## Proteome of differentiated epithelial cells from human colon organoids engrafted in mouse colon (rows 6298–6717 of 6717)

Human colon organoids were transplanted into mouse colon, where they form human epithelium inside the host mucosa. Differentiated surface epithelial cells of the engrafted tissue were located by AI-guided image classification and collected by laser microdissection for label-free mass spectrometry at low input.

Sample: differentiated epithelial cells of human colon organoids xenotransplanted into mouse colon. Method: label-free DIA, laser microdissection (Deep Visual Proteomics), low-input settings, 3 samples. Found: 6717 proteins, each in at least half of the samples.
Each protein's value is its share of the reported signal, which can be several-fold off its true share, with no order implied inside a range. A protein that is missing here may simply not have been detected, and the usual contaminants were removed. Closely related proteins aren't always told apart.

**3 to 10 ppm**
ABCA13
ABCB6
ABCD4
ABHD6
ACOX2
ADAP2
AFF4
AMN
AMT
ANAPC10
ANKRD10
ANKRD49
AP4B1
AP5S1
ARHGAP42
ARHGAP45
ARR3
ASXL2
ATF2
ATF7IP
ATG2A
ATP11B
AURKB
AXL
B4GALT7
BCAR3
BICD2
BLTP3B
BPGM
BRAP
BRD3
BTNL3
C15orf40
C1orf226
C2CD2L
C6orf120
C9orf152
C9orf40
CACTIN
CACUL1
CADM1
CADM4
CALB2
CAMLG
CAMSAP1
CASC3
CASP10
CASP9
CASZ1
CCDC117
CCDC126
CCDC174
CCDC59
CCDC91
CCM2
CD276
CD81
CD99L2
CENPF
CENPX
CEP55
CFAP410
CFTR
CHCHD1
CHD3
CHD7
CIZ1
CLDN2
CNKSR1
CNOT8
CNTROB
COX17
CRACDL
CRCP
CRTC1
CTDNEP1
CTU1
CYSRT1
CYTH2
DAPK1
DAPK2
DCAF11
DCAF6
DCBLD1
DCLK1
DDHD2
DDX51
DDX55
DDX59
DFFB
DGCR8
DHX33
DNMBP
DPY19L3
DSN1
DUS1L
DUS2
ECD
EDEM2
EFNA1
EGLN3
EIF2AK3
ELMO2
ENPP1
ENTPD2
ERCC6L
ERI1
EVI5
EVL
EZH2
FAM133B
FAM76B
FBXL15
FBXO28
FBXW11
FEM1B
FGD3
FHIT
FNBP1
FNDC3B
FOSB
FPGS
FRG1
FSD1L
GGT7
GINS3
GNA15
GNB1L
GPRIN3
GTF2H4
GTPBP2
GTPBP3
HAUS4
HECA
HIKESHI
HLA-F
HMCES
HMGN2
HMGN4
HSF1
IBTK
ICMT
IFITM3
IFT56
IKBKE
INIP
IP6K1
IRAG2
ISCA1
KAT7
KATNA1
KBTBD4
KDELR2
KDM1B
KHDRBS3
KIAA1191
KIRREL1
KLF13
KYAT1
LCP2
LDAF1
LENG1
LFNG
LGMN
LGR4
LIN54
LIPE
LIPH
LMBRD2
LOXL1
LPAR1
LRRC19
LURAP1L
LYRM2
MAML2
MAP2
MAP3K4
MAP4K3
MAP4K4
MAPKAP1
MAST3
MBD1
MBD3
MBTD1
MCL1
MCRIP2
MECOM
MED13
MED20
MED22
MED30
MEN1
METTL2B
MGAT4A
Mgu
MITD1
MKRN1
MLKL
MOSPD2
MRTFA
MTHFS
MTIF3
MTMR10
MTRF1
MUTYH
NAA80
NAALADL2
NAB1
NCALD
NCDN
NCOA3
NCOA4
NDEL1
NDUFAF5
NECTIN4
NEPRO
NFIX
NFYB
NKTR
NMRK1
NOM1
NOTCH1
NR3C1
NR3C2
NUDT14
NUSAP1
NXN
OAF
OTUD4
OVCA2
PALS2
PAN3
PANK2
PARD3B
PBX1
PCDH7
PCLAF
PDCD2L
PDGFRA
PDSS1
PEX13
PEX7
PHACTR2
PHC2
PHETA1
PHF10
PHLPP2
PID1
PINX1
PLA2G4B
PLA2G4E
PLEKHA2
PLTP
POGK
POLR1F
POLR1G
POLR2F
POMGNT2
POU2F1
PPP1R18
PPP2R5B
PRB1
PRDM10
PRKCB
PRKCZ
PRMT6
PRTN3
PSMG3
PTDSS2
PUM2
PYGO2
PYROXD1
PYROXD2
RAB11FIP3
RAB31
RALGAPA1
RAPGEFL1
RB1CC1
RBFA
RBPJ
RBSN
RDH12
RELB
RFX5
RHOF
RNASE4
RNASEL
RNF141
RNGTT
RPP25
RRN3
RRP15
RSBN1L
RYBP
SAMD9
SAPCD2
SBF2
SCAI
SCAP
SDHAF2
SEMA4C
SERPINF1
SETD1A
SGCB
SGF29
SH2B1
SH3RF2
SHB
SHF
SHROOM1
SIK3
SLBP
SLC20A2
SLC25A35
SLC35E1
SLC38A5
SLC41A3
SLC6A6
SLC7A6
SLC9A2
SLCO2A1
SMARCAD1
SMARCAL1
SMG5
SMIM12
SNRNP48
SNX11
SOWAHD
SOX9
SP2
SPARC
SRGAP2
SSBP3
STAT5A
STX19
STXBP4
SUMF1
SUPT7L
SUZ12
SYNJ1
TACC3
TADA1
TAOK1
TAOK2
TARBP2
TBC1D13
TBC1D22B
TBC1D9
TBPL1
TCEAL3
TDRKH
THAP11
TK2
TMEM120A
TMEM14C
TMEM186
TOP3B
TP53BP2
TRAF5
TRIM38
TRIT1
TRMT61B
TRUB2
TSR2
TTC33
TTC9C
TTI1
TYSND1
TYW1
UBE2S
ULK3
URB2
USF2
USP16
USP28
USP34
UXT
VMA22
VRK3
VSIG10L
WDFY4
YEATS2
YPEL5
ZBED1
ZC3H7A
ZDHHC6
ZER1
ZFC3H1
ZHX2
ZKSCAN1
ZMYND11
ZNF280D
ZNF609
ZWILCH
ZYG11B

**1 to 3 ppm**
ACVRL1
ADCK5
ALG3
AP5Z1
C19orf47
DQX1
FAM117B
MON1A
PGS1
PIK3IP1
PTPN18
RND3
ROR1
RPAP2
RPS6KB2
SAMD12
SPATS2
THEMIS2
TRAF3
TTC9
TXNDC11
UBE2J2
UBE3B
ZFYVE27
ZNF579